# Arabidopsis thaliana AKR4C10 (Aldo-keto reductase family 4 member C10)

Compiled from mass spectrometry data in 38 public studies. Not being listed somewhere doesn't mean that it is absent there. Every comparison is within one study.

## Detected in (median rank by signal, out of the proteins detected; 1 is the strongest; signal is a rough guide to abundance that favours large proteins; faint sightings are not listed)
- cell suspension culture | rank 980 of 4800 (1 study)
- leaf epidermis | rank 1100 of 3700 (1 study)
- leaf epidermis (Arabidopsis thaliana with Fusarium graminearum) | rank 1300 of 3600 (1 study)
- seedling (Arabidopsis thaliana with Actinacidiphila cocklensis) | rank 1200 of 2400 (1 study)
- seedling | rank 1600 of 4300 (15 studies, middle half 1400 to 1800)
- seedling (Arabidopsis thaliana with Actinacidiphila bryophytorum) | rank 1200 of 2400 (1 study)
- leaf | rank 1400 of 3100 (4 studies, 1200 to 1900)
- seed | rank 2500 of 7800 (1 study)
- whole plant | rank 2000 of 4600 (4 studies, 1700 to 2300)
- cultured cells | rank 2200 of 5100 (2 studies, 1800 to 2500)
- rosette | rank 1900 of 3800 (3 studies, 1700 to 2000)
- root | rank 2900 of 6600 (5 studies, 1900 to 3500)
- shoot | rank 3000 of 4400 (5 studies, 1900 to 4400)

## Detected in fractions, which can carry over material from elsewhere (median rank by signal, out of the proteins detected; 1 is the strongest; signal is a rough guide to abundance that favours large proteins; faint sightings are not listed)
- cell suspension culture, soluble fraction | rank 370 of 6000 (1 study)

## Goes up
- bpg2-2 mutant vs wild type, in 3-day-old Arabidopsis thaliana seedlings: 2.2-fold (n=3)
- 150 mM NaCl for 2 days vs untreated, in Col-0, in seedlings of Arabidopsis thaliana Col-0: 2.3-fold (n=3)

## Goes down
- phosphite vs phosphate-starved, in Arabidopsis thaliana suspension cell cultures: 1.7-fold (n=4)
- pNHP1 line vs wild type, in leaves of 28-day-old Arabidopsis thaliana plants: 2.5-fold (n=3)
- pNHP2 line vs wild type, in leaves of 28-day-old Arabidopsis thaliana plants: 1.8-fold (n=3)